Proteome of the human BT474 HER2-amplified luminal breast cancer cell line (rows 1–465 of 5581)

BT474 is a luminal breast cancer line that is oestrogen- and progesterone-receptor positive and carries an ERBB2 (HER2) amplification. Cells were grown as epithelial monolayers in RPMI-1640 with fetal bovine serum and lysed whole for TMT-labelled proteomics.

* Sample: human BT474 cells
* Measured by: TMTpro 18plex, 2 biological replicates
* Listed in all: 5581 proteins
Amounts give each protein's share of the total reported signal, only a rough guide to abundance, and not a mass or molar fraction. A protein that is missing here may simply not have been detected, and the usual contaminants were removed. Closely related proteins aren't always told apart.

Fatty acid synthase (FASN): 0.5%; Glyceraldehyde-3-phosphate dehydrogenase (GAPDH): 0.47%; Neuroblast differentiation-associated protein AHNAK (AHNAK): 0.43%; DNA-dependent protein kinase catalytic subunit (PRKDC): 0.42%; Carnitine O-acetyltransferase (CRAT): 0.38%; Transitional endoplasmic reticulum ATPase (VCP): 0.35%; Clathrin heavy chain 1 (CLTC): 0.31%; Cytoplasmic dynein 1 heavy chain 1 (DYNC1H1): 0.31%; Plectin (PLEC): 0.28%; 60 kDa heat shock protein, mitochondrial (HSPD1): 0.27%; Pyruvate kinase PKM (PKM): 0.26%; Leucine-rich PPR motif-containing protein, mitochondrial (LRPPRC): 0.24%; Histone H4 (H4C1): 0.24%; Stalled ribosome sensor GCN1 (GCN1): 0.23%; Desmoplakin (DSP): 0.23%; Myosin-9 (MYH9): 0.22%; Acetyl-CoA carboxylase 1 (ACACA): 0.22%; Phosphoglycerate kinase 1 (PGK1): 0.19%; Exportin-2 (CSE1L): 0.19%; Keratin, type II cytoskeletal 8 (KRT8): 0.19%; Poly [ADP-ribose] polymerase 1 (PARP1): 0.18%; Aldehyde dehydrogenase, mitochondrial (ALDH2): 0.18%; DNA topoisomerase 2-beta (TOP2B): 0.17%; Spectrin alpha chain, non-erythrocytic 1 (SPTAN1): 0.17%; Nucleolin (NCL): 0.17%; Heat shock cognate 71 kDa protein (HSPA8): 0.16%; Nesprin-2 (SYNE2): 0.16%.
Malate dehydrogenase, mitochondrial (MDH2): 0.16%; Trifunctional enzyme subunit alpha, mitochondrial (HADHA): 0.16%; Elongation factor 2 (EEF2): 0.16%; Elongation factor 1-alpha 1 (EEF1A1): 0.16%; Peptidyl-prolyl cis-trans isomerase A (PPIA): 0.16%; Isocitrate dehydrogenase [NADP], mitochondrial (IDH2): 0.15%; Heat shock protein HSP 90-alpha (HSP90AA1): 0.15%; Ubiquitin-like modifier-activating enzyme 1 (UBA1): 0.15%; Lipopolysaccharide-responsive and beige-like anchor protein (LRBA): 0.15%; U5 small nuclear ribonucleoprotein 200 kDa helicase (SNRNP200): 0.15%; Leucine-rich repeat-containing protein 59 (LRRC59): 0.15%; Pre-mRNA-processing-splicing factor 8 (PRPF8): 0.15%; ATP synthase F(1) complex subunit beta, mitochondrial (ATP5F1B): 0.14%; X-ray repair cross-complementing protein 6 (XRCC6): 0.14%; Keratin, type I cytoskeletal 19 (KRT19): 0.14%; Alpha-enolase (ENO1): 0.14%; E3 ubiquitin-protein ligase HUWE1 (HUWE1): 0.14%; Profilin-1 (PFN1): 0.14%; Stress-induced-phosphoprotein 1 (STIP1): 0.14%; L-xylulose reductase (DCXR): 0.14%; Cofilin-1 (CFL1): 0.13%; Long-chain-fatty-acid--CoA ligase 1 (ACSL1): 0.13%; Cytoskeleton-associated protein 5 (CKAP5): 0.13%; Gelsolin (GSN): 0.13%; Heat shock 70 kDa protein 1B (HSPA1B): 0.13%; Triosephosphate isomerase (TPI1): 0.13%; Keratin, type I cytoskeletal 18 (KRT18): 0.13%.
Coatomer subunit beta (COPB1): 0.13%; General transcription factor II-I (GTF2I): 0.13%; Coatomer subunit alpha (COPA): 0.12%; Heterogeneous nuclear ribonucleoprotein U (HNRNPU): 0.12%; Heterogeneous nuclear ribonucleoproteins C1/C2 (HNRNPC): 0.12%; E3 SUMO-protein ligase RanBP2 (RANBP2): 0.12%; Exportin-1 (XPO1): 0.12%; ATP-citrate synthase (ACLY): 0.12%; Vimentin (VIM): 0.12%; Threonine--tRNA ligase 1, cytoplasmic (TARS1): 0.12%; Nucleophosmin (NPM1): 0.12%; Non-selective voltage-gated ion channel VDAC1 (VDAC1): 0.12%; Elongation factor 1-alpha 2 (EEF1A2): 0.12%; Hydroxymethylglutaryl-CoA synthase, mitochondrial (HMGCS2): 0.11%; DNA damage-binding protein 1 (DDB1): 0.11%; Heat shock protein HSP 90-beta (HSP90AB1): 0.11%; Filamin-A (FLNA): 0.11%; Cullin-associated NEDD8-dissociated protein 1 (CAND1): 0.11%; ATP-dependent RNA helicase A (DHX9): 0.11%; X-ray repair cross-complementing protein 5 (XRCC5): 0.11%; Catenin alpha-1 (CTNNA1): 0.11%; General vesicular transport factor p115 (USO1): 0.11%; E3 ubiquitin-protein ligase UBR4 (UBR4): 0.11%; Peptidyl-prolyl cis-trans isomerase FKBP4 (FKBP4): 0.11%; Glucose-6-phosphate isomerase (GPI): 0.11%; Large ribosomal subunit protein uL4 (RPL4): 0.11%; Fructose-bisphosphate aldolase A (ALDOA): 0.11%.
Aconitate hydratase, mitochondrial (ACO2): 0.11%; Actin, cytoplasmic 1 (ACTB): 0.11%; Prelamin-A/C (LMNA): 0.11%; Protein transport protein Sec16A (SEC16A): 0.11%; Endoplasmic reticulum chaperone BiP (HSPA5): 0.1%; Keratin, type II cytoskeletal 7 (KRT7): 0.1%; Annexin A6 (ANXA6): 0.1%; Histone H1.5 (H1-5): 0.1%; Calpain-1 catalytic subunit (CAPN1): 0.1%; Medium-chain acyl-CoA ligase ACSF2, mitochondrial (ACSF2): 0.1%; Breast carcinoma-amplified sequence 1 (BCAS1): 0.1%; Histone H2B type F-S (H2BC12L): 0.1%; Filamin-B (FLNB): 0.1%; L-lactate dehydrogenase A chain (LDHA): 0.1%; Ribosome-binding protein 1 (RRBP1): 0.1%; Ras GTPase-activating-like protein IQGAP1 (IQGAP1): 0.1%; Microtubule-actin cross-linking factor 1, isoforms 1/2/3/4/5 (MACF1): 0.1%; Protein disulfide-isomerase (P4HB): 0.1%; NAD(P) transhydrogenase, mitochondrial (NNT): 0.1%; FACT complex subunit SPT16 (SUPT16H): 0.099%; Heterogeneous nuclear ribonucleoprotein M (HNRNPM): 0.099%; Vigilin (HDLBP): 0.098%; Delta-1-pyrroline-5-carboxylate synthase (ALDH18A1): 0.098%; Mitochondrial proton/calcium exchanger protein (LETM1): 0.095%; Annexin A2 (ANXA2): 0.095%; Peroxisomal multifunctional enzyme type 2 (HSD17B4): 0.094%; Delta(3,5)-Delta(2,4)-dienoyl-CoA isomerase, mitochondrial (ECH1): 0.094%.
Delta-1-pyrroline-5-carboxylate dehydrogenase, mitochondrial (ALDH4A1): 0.094%; Golgin subfamily B member 1 (GOLGB1): 0.094%; Mitochondrial inner membrane m-AAA protease component AFG3L2 (AFG3L2): 0.094%; Heterogeneous nuclear ribonucleoprotein K (HNRNPK): 0.094%; Carnitine O-palmitoyltransferase 1, liver isoform (CPT1A): 0.094%; CCR4-NOT transcription complex subunit 1 (CNOT1): 0.093%; C-1-tetrahydrofolate synthase, cytoplasmic (MTHFD1): 0.092%; Dynamin-like GTPase OPA1, mitochondrial (OPA1): 0.092%; Dynamin-2 (DNM2): 0.092%; Transformation/transcription domain-associated protein (TRRAP): 0.092%; ATP synthase F(1) complex subunit alpha, mitochondrial (ATP5F1A): 0.091%; Endoplasmin (HSP90B1): 0.091%; 14-3-3 protein zeta/delta (YWHAZ): 0.089%; E3 ubiquitin-protein ligase RNF213 (RNF213): 0.089%; Talin-1 (TLN1): 0.089%; Myoferlin (MYOF): 0.089%; Hexokinase-1 (HK1): 0.088%; Puromycin-sensitive aminopeptidase (NPEPPS): 0.088%; Phosphoenolpyruvate carboxykinase [GTP], mitochondrial (PCK2): 0.088%; Receptor tyrosine-protein kinase erbB-2 (ERBB2): 0.088%; Protein unc-13 homolog B (UNC13B): 0.088%; Alanine--tRNA ligase, cytoplasmic (AARS1): 0.087%; Proteasome adapter and scaffold protein ECM29 (ECPAS): 0.087%; Eukaryotic translation initiation factor 4 gamma 1 (EIF4G1): 0.087%; 10 kDa heat shock protein, mitochondrial (HSPE1): 0.087%; Sec1 family domain-containing protein 1 (SCFD1): 0.087%; LIM and SH3 domain protein 1 (LASP1): 0.086%.
Isocitrate dehydrogenase [NADP] cytoplasmic (IDH1): 0.086%; Bifunctional glutamate/proline--tRNA ligase (EPRS1): 0.085%; Multifunctional protein CAD (CAD): 0.085%; Unconventional myosin-VI (MYO6): 0.085%; Stress-70 protein, mitochondrial (HSPA9): 0.084%; T-complex protein 1 subunit epsilon (CCT5): 0.084%; Eukaryotic translation initiation factor 4 gamma 2 (EIF4G2): 0.083%; Alpha-actinin-4 (ACTN4): 0.083%; Transcription intermediary factor 1-beta (TRIM28): 0.082%; Succinyl-CoA:3-ketoacid coenzyme A transferase 1, mitochondrial (OXCT1): 0.082%; Nucleoprotein TPR (TPR): 0.082%; MICOS complex subunit MIC60 (IMMT): 0.082%; 4-trimethylaminobutyraldehyde dehydrogenase (ALDH9A1): 0.082%; Coatomer subunit beta' (COPB2): 0.082%; Calreticulin (CALR): 0.081%; Protein disulfide-isomerase A3 (PDIA3): 0.081%; Importin subunit beta-1 (KPNB1): 0.081%; Junction plakoglobin (JUP): 0.08%; AP-1 complex subunit beta-1 (AP1B1): 0.08%; Glutathione synthetase (GSS): 0.08%; Glucose-6-phosphate 1-dehydrogenase (G6PD): 0.08%; Very long-chain specific acyl-CoA dehydrogenase, mitochondrial (ACADVL): 0.08%; Methylcrotonoyl-CoA carboxylase beta chain, mitochondrial (MCCC2): 0.079%; Ras-related protein Rab-7a (RAB7A): 0.078%; ATP-dependent RNA helicase DDX1 (DDX1): 0.078%; Splicing factor 3B subunit 3 (SF3B3): 0.078%; Obg-like ATPase 1 (OLA1): 0.078%.
Vesicle-fusing ATPase (NSF): 0.077%; Transketolase (TKT): 0.077%; Electron transfer flavoprotein subunit beta (ETFB): 0.077%; 116 kDa U5 small nuclear ribonucleoprotein component (EFTUD2): 0.077%; Spectrin beta chain, non-erythrocytic 1 (SPTBN1): 0.076%; Aspartate aminotransferase, mitochondrial (GOT2): 0.076%; 2-oxoglutarate dehydrogenase complex component E1 (OGDH): 0.076%; Kinectin (KTN1): 0.076%; Trifunctional enzyme subunit beta, mitochondrial (HADHB): 0.076%; Prohibitin-2 (PHB2): 0.075%; Unconventional myosin-Ib (MYO1B): 0.075%; Intermembrane lipid transfer protein VPS13C (VPS13C): 0.075%; Unconventional myosin-Ic (MYO1C): 0.075%; Vacuolar protein sorting-associated protein 35 (VPS35): 0.074%; Core histone macro-H2A.1 (MACROH2A1): 0.074%; AP-1 complex subunit gamma-1 (AP1G1): 0.074%; Eukaryotic translation initiation factor 3 subunit A (EIF3A): 0.074%; Peroxiredoxin-2 (PRDX2): 0.074%; Acetyl-coenzyme A synthetase, cytoplasmic (ACSS2): 0.073%; Histone H1.4 (H1-4): 0.073%; Protein disulfide-isomerase A4 (PDIA4): 0.073%; DNA replication licensing factor MCM2 (MCM2): 0.072%; Nuclear mitotic apparatus protein 1 (NUMA1): 0.072%; Vinculin (VCL): 0.072%; Hydroxymethylglutaryl-CoA synthase, cytoplasmic (HMGCS1): 0.072%; Rab GDP dissociation inhibitor beta (GDI2): 0.072%; Golgin subfamily A member 3 (GOLGA3): 0.072%.
Thioredoxin (TXN): 0.071%; 182 kDa tankyrase-1-binding protein (TNKS1BP1): 0.071%; Arginine--tRNA ligase, cytoplasmic (RARS1): 0.071%; NACHT, LRR and PYD domains-containing protein 2 (NLRP2): 0.071%; Tyrosine-protein kinase BAZ1B (BAZ1B): 0.071%; Golgin subfamily A member 2 (GOLGA2): 0.071%; Heat shock protein 105 kDa (HSPH1): 0.071%; T-complex protein 1 subunit gamma (CCT3): 0.07%; Annexin A5 (ANXA5): 0.07%; Large ribosomal subunit protein uL10 (RPLP0): 0.07%; Interleukin enhancer-binding factor 3 (ILF3): 0.07%; Isoleucine--tRNA ligase, mitochondrial (IARS2): 0.069%; Glycogen phosphorylase, brain form (PYGB): 0.069%; Sister chromatid cohesion protein PDS5 homolog A (PDS5A): 0.069%; BOS complex subunit NOMO2 (NOMO2): 0.069%; Alpha-aminoadipic semialdehyde dehydrogenase (ALDH7A1): 0.069%; Peroxiredoxin-6 (PRDX6): 0.068%; Eukaryotic peptide chain release factor subunit 1 (ETF1): 0.068%; Glycerol-3-phosphate dehydrogenase 1-like protein (GPD1L): 0.068%; Catechol O-methyltransferase (COMT): 0.068%; Coatomer subunit delta (ARCN1): 0.068%; DNA (cytosine-5)-methyltransferase 1 (DNMT1): 0.068%; Sarcoplasmic/endoplasmic reticulum calcium ATPase 3 (ATP2A3): 0.068%; Double-stranded RNA-specific adenosine deaminase (ADAR): 0.068%; Transaldolase (TALDO1): 0.067%; Sterol carrier protein 2 (SCP2): 0.067%; ATP-dependent RNA helicase DHX15 (DHX15): 0.066%.
Protein transport protein Sec31A (SEC31A): 0.066%; Pyridoxal-dependent decarboxylase domain-containing protein 1 (PDXDC1): 0.066%; Peroxiredoxin-1 (PRDX1): 0.066%; Splicing factor 3B subunit 1 (SF3B1): 0.066%; Cell cycle and apoptosis regulator protein 2 (CCAR2): 0.066%; Importin-7 (IPO7): 0.066%; Transferrin receptor protein 1 (TFRC): 0.066%; Ubiquitin thioesterase OTUB1 (OTUB1): 0.066%; Protein diaphanous homolog 1 (DIAPH1): 0.066%; HEAT repeat-containing protein 1 (HEATR1): 0.065%; Heat shock 70 kDa protein 4 (HSPA4): 0.065%; Spermatid perinuclear RNA-binding protein (STRBP): 0.065%; Programmed cell death 6-interacting protein (PDCD6IP): 0.065%; Elongation factor G, mitochondrial (GFM1): 0.065%; Solute carrier family 25 member 3 (SLC25A3): 0.065%; CTP synthase 2 (CTPS2): 0.065%; Small ribosomal subunit protein uS2 (RPSA): 0.065%; T-complex protein 1 subunit zeta (CCT6A): 0.065%; T-complex protein 1 subunit beta (CCT2): 0.064%; Activating signal cointegrator 1 complex subunit 3 (ASCC3): 0.064%; T-complex protein 1 subunit alpha (TCP1): 0.064%; Importin-5 (IPO5): 0.063%; Protein flightless-1 homolog (FLII): 0.063%; Structural maintenance of chromosomes flexible hinge domain-containing protein 1 (SMCHD1): 0.063%; Small ribosomal subunit protein uS5 (RPS2): 0.063%; Eukaryotic translation initiation factor 5B (EIF5B): 0.063%; 26S proteasome non-ATPase regulatory subunit 1 (PSMD1): 0.063%.
Nck-associated protein 1 (NCKAP1): 0.063%; Brefeldin A-inhibited guanine nucleotide-exchange protein 2 (ARFGEF2): 0.063%; 3-hydroxyacyl-CoA dehydrogenase type-2 (HSD17B10): 0.063%; Fructose-1,6-bisphosphatase 1 (FBP1): 0.063%; Methylmalonate-semialdehyde/malonate-semialdehyde dehydrogenase [acylating], mitochondrial (ALDH6A1): 0.063%; Kinesin-1 heavy chain (KIF5B): 0.063%; Nuclear pore complex protein Nup205 (NUP205): 0.063%; Acyl-coenzyme A thioesterase 1 (ACOT1): 0.063%; Heterochromatin protein 1-binding protein 3 (HP1BP3): 0.063%; T-complex protein 1 subunit eta (CCT7): 0.062%; Presequence protease, mitochondrial (PITRM1): 0.062%; Sister chromatid cohesion protein PDS5 homolog B (PDS5B): 0.062%; Peroxiredoxin-5, mitochondrial (PRDX5): 0.062%; DnaJ homolog subfamily C member 13 (DNAJC13): 0.062%; 14-3-3 protein theta (YWHAQ): 0.062%; AP-2 complex subunit alpha-1 (AP2A1): 0.062%; Exportin-T (XPOT): 0.062%; Heterogeneous nuclear ribonucleoprotein D0 (HNRNPD): 0.061%; Trifunctional purine biosynthetic protein adenosine-3 (GART): 0.061%; Double-stranded RNA-binding protein Staufen homolog 1 (STAU1): 0.061%; Enoyl-CoA delta isomerase 2 (ECI2): 0.061%; Interleukin enhancer-binding factor 2 (ILF2): 0.061%; Signal recognition particle subunit SRP72 (SRP72): 0.061%; Gamma-glutamylcyclotransferase (GGCT): 0.061%; Transgelin-2 (TAGLN2): 0.06%; Symplekin (SYMPK): 0.06%; Phosphatidylethanolamine-binding protein 1 (PEBP1): 0.06%.
Tubulin beta chain (TUBB): 0.06%; SWI/SNF-related matrix-associated actin-dependent regulator of chromatin subfamily A member 5 (SMARCA5): 0.06%; Glutathione S-transferase kappa 1 (GSTK1): 0.06%; Cold shock domain-containing protein E1 (CSDE1): 0.06%; Electron transfer flavoprotein subunit alpha, mitochondrial (ETFA): 0.06%; Lon protease homolog, mitochondrial (LONP1): 0.06%; Structural maintenance of chromosomes protein 1A (SMC1A): 0.06%; Bifunctional purine biosynthesis protein ATIC (ATIC): 0.06%; Coatomer subunit gamma-1 (COPG1): 0.059%; AP-3 complex subunit beta-1 (AP3B1): 0.059%; Actin-related protein 2/3 complex subunit 2 (ARPC2): 0.059%; Myb-binding protein 1A (MYBBP1A): 0.059%; DNA replication licensing factor MCM5 (MCM5): 0.059%; UDP-glucose:glycoprotein glucosyltransferase 1 (UGGT1): 0.059%; Ubiquitin-like modifier-activating enzyme 6 (UBA6): 0.059%; Tyrosine--tRNA ligase, cytoplasmic (YARS1): 0.059%; Branched-chain-amino-acid aminotransferase, mitochondrial (BCAT2): 0.059%; Thyroid receptor-interacting protein 11 (TRIP11): 0.059%; Proteasome activator complex subunit 1 (PSME1): 0.059%; Damage-control phosphatase ARMT1 (ARMT1): 0.059%; Carboxymethylenebutenolidase homolog (CMBL): 0.059%; ATP-dependent RNA helicase DDX3X (DDX3X): 0.059%; T-complex protein 1 subunit theta (CCT8): 0.058%; 26S proteasome non-ATPase regulatory subunit 2 (PSMD2): 0.058%; Chloride intracellular channel protein 1 (CLIC1): 0.058%; Asparagine--tRNA ligase, cytoplasmic (NARS1): 0.058%; ATP-dependent 6-phosphofructokinase, platelet type (PFKP): 0.058%.
Proliferating cell nuclear antigen (PCNA): 0.058%; N-acetylgalactosaminyltransferase 7 (GALNT7): 0.058%; Probable ATP-dependent RNA helicase DDX27 (DDX27): 0.058%; Dipeptidyl peptidase 3 (DPP3): 0.058%; AP-1 complex subunit mu-2 (AP1M2): 0.057%; Eukaryotic translation initiation factor 5A-1 (EIF5A): 0.057%; eIF5-mimic protein 2 (BZW1): 0.057%; Microtubule-associated protein 4 (MAP4): 0.057%; Endoplasmic reticulum-Golgi intermediate compartment protein 1 (ERGIC1): 0.057%; WD repeat-containing protein 1 (WDR1): 0.057%; Small ribosomal subunit protein eS1 (RPS3A): 0.057%; Prostaglandin E synthase 2 (PTGES2): 0.056%; Ubiquitin carboxyl-terminal hydrolase 9X (USP9X): 0.056%; Ubiquitin carboxyl-terminal hydrolase 7 (USP7): 0.056%; Lactoylglutathione lyase (GLO1): 0.056%; Fumarate hydratase, mitochondrial (FH): 0.056%; Dolichyl-diphosphooligosaccharide--protein glycosyltransferase subunit 1 (RPN1): 0.056%; Signal recognition particle subunit SRP54 (SRP54): 0.056%; 26S proteasome non-ATPase regulatory subunit 5 (PSMD5): 0.056%; Large ribosomal subunit protein uL30 (RPL7): 0.056%; Staphylococcal nuclease domain-containing protein 1 (SND1): 0.056%; Sodium/potassium-transporting ATPase subunit alpha-1 (ATP1A1): 0.056%; T-complex protein 1 subunit delta (CCT4): 0.055%; Phosphatidylinositol 3,4,5-trisphosphate-dependent Rac exchanger 1 protein (PREX1): 0.055%; Glucosidase 2 subunit beta (PRKCSH): 0.055%; Small ribosomal subunit protein RACK1 (RACK1): 0.055%; Dihydrolipoyl dehydrogenase, mitochondrial (DLD): 0.055%.
Maleylacetoacetate isomerase (GSTZ1): 0.055%; Alpha-actinin-1 (ACTN1): 0.055%; Splicing factor 3B subunit 2 (SF3B2): 0.055%; Matrin-3 (MATR3): 0.055%; Isoleucine--tRNA ligase, cytoplasmic (IARS1): 0.055%; Stomatin-like protein 2, mitochondrial (STOML2): 0.054%; tRNA methyltransferase 10 homolog C (TRMT10C): 0.054%; Regulator of nonsense transcripts 1 (UPF1): 0.054%; Probable ATP-dependent RNA helicase DDX46 (DDX46): 0.054%; Epiplakin (EPPK1): 0.054%; Midasin (MDN1): 0.054%; Large ribosomal subunit protein eL8 (RPL7A): 0.054%; General transcription factor 3C polypeptide 1 (GTF3C1): 0.054%; Serrate RNA effector molecule homolog (SRRT): 0.054%; Enhancer of mRNA-decapping protein 4 (EDC4): 0.054%; Citrate synthase, mitochondrial (CS): 0.054%; Ubiquitin carboxyl-terminal hydrolase 14 (USP14): 0.054%; 5'-3' exoribonuclease 2 (XRN2): 0.054%; Apoptosis-inducing factor 1, mitochondrial (AIFM1): 0.054%; 6-phosphogluconate dehydrogenase, decarboxylating (PGD): 0.054%; 26S proteasome non-ATPase regulatory subunit 3 (PSMD3): 0.054%; Small ribosomal subunit protein uS4 (RPS9): 0.054%; Septin-9 (SEPTIN9): 0.054%; Triokinase/FMN cyclase (TKFC): 0.054%; GMP synthase [glutamine-hydrolyzing] (GMPS): 0.054%; Eukaryotic translation initiation factor 3 subunit B (EIF3B): 0.053%; 26S proteasome regulatory subunit 7 (PSMC2): 0.053%.
Nicotinamide phosphoribosyltransferase (NAMPT): 0.053%; Valine--tRNA ligase (VARS1): 0.053%; Protein FAM83H (FAM83H): 0.053%; AP-3 complex subunit delta-1 (AP3D1): 0.053%; Nuclear pore complex protein Nup93 (NUP93): 0.053%; Core histone macro-H2A.2 (MACROH2A2): 0.053%; START domain-containing protein 10 (STARD10): 0.053%; Dehydrogenase/reductase SDR family member 2, mitochondrial (DHRS2): 0.053%; RNA-binding protein 12 (RBM12): 0.052%; Succinate--CoA ligase [GDP-forming] subunit beta, mitochondrial (SUCLG2): 0.052%; Catalase (CAT): 0.052%; Heat shock protein 75 kDa, mitochondrial (TRAP1): 0.052%; Small ribosomal subunit protein uS3 (RPS3): 0.052%; Glutamine--fructose-6-phosphate aminotransferase [isomerizing] 1 (GFPT1): 0.052%; Protein phosphatase methylesterase 1 (PPME1): 0.052%; Eukaryotic translation initiation factor 5 (EIF5): 0.052%; ADP/ATP translocase 2 (SLC25A5): 0.052%; Ras-related protein Rab-14 (RAB14): 0.052%; Sulfide:quinone oxidoreductase, mitochondrial (SQOR): 0.052%; Exportin-5 (XPO5): 0.052%; Hydroxyacyl-coenzyme A dehydrogenase, mitochondrial (HADH): 0.052%; Lupus La protein (SSB): 0.052%; Extended synaptotagmin-1 (ESYT1): 0.052%; Lysophosphatidylcholine acyltransferase 1 (LPCAT1): 0.052%; Unconventional myosin-Id (MYO1D): 0.052%; Thioredoxin-dependent peroxide reductase, mitochondrial (PRDX3): 0.052%; Phosphatidylinositol 3,4,5-trisphosphate 5-phosphatase 2 (INPPL1): 0.052%.
FACT complex subunit SSRP1 (SSRP1): 0.051%; Non-POU domain-containing octamer-binding protein (NONO): 0.051%; Destrin (DSTN): 0.051%; Elongation factor 1-gamma (EEF1G): 0.051%; 2,4-dienoyl-CoA reductase [(3E)-enoyl-CoA-producing], mitochondrial (DECR1): 0.051%; ATP-binding cassette sub-family E member 1 (ABCE1): 0.051%; Electrogenic aspartate/glutamate antiporter SLC25A13, mitochondrial (SLC25A13): 0.051%; Hypoxia up-regulated protein 1 (HYOU1): 0.051%; DNA replication licensing factor MCM4 (MCM4): 0.051%; Dynamin-1-like protein (DNM1L): 0.05%; Myosin-14 (MYH14): 0.05%; RNA cytosine C(5)-methyltransferase NSUN2 (NSUN2): 0.05%; Clustered mitochondria protein homolog (CLUH): 0.05%; Schlafen family member 5 (SLFN5): 0.05%; Non-selective voltage-gated ion channel VDAC2 (VDAC2): 0.05%; Calnexin (CANX): 0.05%; Cytochrome b-c1 complex subunit 2, mitochondrial (UQCRC2): 0.05%; DNA-directed RNA polymerase II subunit RPB1 (POLR2A): 0.05%; Transcobalamin-1 (TCN1): 0.05%; Pre-mRNA-processing factor 6 (PRPF6): 0.05%; D-3-phosphoglycerate dehydrogenase (PHGDH): 0.05%; mRNA export factor RAE1 (RAE1): 0.05%; Kynurenine--oxoglutarate transaminase 3 (KYAT3): 0.05%; 26S proteasome non-ATPase regulatory subunit 11 (PSMD11): 0.05%; Integrator complex subunit 1 (INTS1): 0.049%; Zinc finger protein 638 (ZNF638): 0.049%; 2-hydroxyacyl-CoA lyase 2 (ILVBL): 0.049%.
Dihydrolipoyllysine-residue acetyltransferase component of pyruvate dehydrogenase complex, mitochondrial (DLAT): 0.049%; Heterogeneous nuclear ribonucleoprotein U-like protein 2 (HNRNPUL2): 0.049%; CD2-associated protein (CD2AP): 0.049%; Dehydrogenase/reductase SDR family member 4 (DHRS4): 0.049%; [Pyruvate dehydrogenase (acetyl-transferring)] kinase isozyme 3, mitochondrial (PDK3): 0.049%; GTP-binding nuclear protein Ran (RAN): 0.049%; Small ribosomal subunit protein eS4, X isoform (RPS4X): 0.049%; Death-inducer obliterator 1 (DIDO1): 0.049%; Aminopeptidase B (RNPEP): 0.049%; Spermatogenesis-associated protein 20 (SPATA20): 0.049%; Adipocyte plasma membrane-associated protein (APMAP): 0.049%; Inorganic pyrophosphatase 2, mitochondrial (PPA2): 0.049%; Fatty acid CoA ligase Acsl3 (ACSL3): 0.048%; Host cell factor 1 (HCFC1): 0.048%; Structural maintenance of chromosomes protein 3 (SMC3): 0.048%; Large ribosomal subunit protein uL14 (RPL23): 0.048%; Protein transport protein Sec24C (SEC24C): 0.048%; E3 ubiquitin-protein ligase Itchy homolog (ITCH): 0.048%; Dystonin (DST): 0.048%; Polypyrimidine tract-binding protein 1 (PTBP1): 0.048%; Probable ATP-dependent RNA helicase DDX6 (DDX6): 0.048%; Neutral alpha-glucosidase AB (GANAB): 0.048%; Phosphoglycerate mutase 1 (PGAM1): 0.048%; THO complex subunit 2 (THOC2): 0.048%; Lamin-B1 (LMNB1): 0.048%; UDP-glucose 6-dehydrogenase (UGDH): 0.048%; Glycerol-3-phosphate dehydrogenase, mitochondrial (GPD2): 0.048%.
Nucleolar RNA helicase 2 (DDX21): 0.048%; Replication protein A 70 kDa DNA-binding subunit (RPA1): 0.047%; Serine/threonine-protein phosphatase 2A activator (PTPA): 0.047%; Nucleoside diphosphate kinase B (NME2): 0.047%; DNA-directed RNA polymerase II subunit RPB2 (POLR2B): 0.047%; Huntingtin (HTT): 0.047%; Probable ATP-dependent RNA helicase DDX17 (DDX17): 0.047%; Small ribosomal subunit protein uS9 (RPS16): 0.047%; DNA ligase 3 (LIG3): 0.047%; Catenin delta-1 (CTNND1): 0.047%; Protein RRP5 homolog (PDCD11): 0.047%; Probable ATP-dependent RNA helicase DDX23 (DDX23): 0.047%; Lysine--tRNA ligase (KARS1): 0.047%; Rab GTPase-activating protein 1 (RABGAP1): 0.047%; Carnitine O-palmitoyltransferase 2, mitochondrial (CPT2): 0.047%; Elongation factor 1-delta (EEF1D): 0.047%; Inverted formin-2 (INF2): 0.047%; Sorting and assembly machinery component 50 homolog (SAMM50): 0.046%; Apoptosis inhibitor 5 (API5): 0.046%; Mitochondrial import receptor subunit TOM70 (TOMM70): 0.046%; Mitochondrial 2-oxoglutarate/malate carrier protein (SLC25A11): 0.046%; Aspartate--tRNA ligase, cytoplasmic (DARS1): 0.046%; WD repeat-containing protein 3 (WDR3): 0.046%; Ezrin (EZR): 0.046%; Ran GTPase-activating protein 1 (RANGAP1): 0.046%; ATP synthase peripheral stalk subunit OSCP, mitochondrial (ATP5PO): 0.046%; Phenylalanine--tRNA ligase beta subunit (FARSB): 0.046%.
Large ribosomal subunit protein uL5 (RPL11): 0.046%; Elongation factor Tu, mitochondrial (TUFM): 0.046%; U2 snRNP-associated SURP motif-containing protein (U2SURP): 0.046%; Histone H1.2 (H1-2): 0.046%; von Willebrand factor A domain-containing protein 8 (VWA8): 0.046%; Eukaryotic translation initiation factor 3 subunit M (EIF3M): 0.046%.

Fatty acid synthase tops the list and acetyl-CoA carboxylase 1 and long-chain acyl-CoA synthetase are also prominent, reflecting the strong lipogenic programme associated with HER2-amplified breast cancer. Keratins 8 and 19 confirm the epithelial identity.